# 4-Imidazolone-5-propionic acid

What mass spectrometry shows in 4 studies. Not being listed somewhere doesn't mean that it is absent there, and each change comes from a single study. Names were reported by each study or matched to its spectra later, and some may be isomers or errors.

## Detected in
- Fh1fl/fl cells (Mus musculus) [1 study]
- Fh1-/- cells (Mus musculus) [1 study]
- mesenchymal stem cells (Mus musculus) [1 study]
- small cell lung cancer cells (Mus musculus) [1 study]

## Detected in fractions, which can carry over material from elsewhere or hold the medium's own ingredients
- mesenchymal stem cells, cytosol (Mus musculus) [1 study]
- mesenchymal stem cells, mitochondria (Mus musculus) [1 study]

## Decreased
- Fh1 knockout vs Fh1fl/fl, both with non-targeting siRNA — mouse Fh1-/- kidney-derived cell clones CL1 and CL19 vs mouse Fh1fl/fl kidney-derived cells — 3.1x (n=5)
- hypoxia vs normoxia — bone marrow mesenchymal stem cells from mouse, commercially obtained, cultured — 5x (n=4)
- hypoxia vs normoxia — cytosolic fraction of mouse bone marrow mesenchymal stem cells, cultured — 5.7x (n=4)
- hypoxia vs normoxia — mitochondrial fraction of mouse bone marrow mesenchymal stem cells, cultured — 3.6x (n=4)
- carboplatin-resistant vs parental — human OVCAR-5 cells — 8.6x (n=3)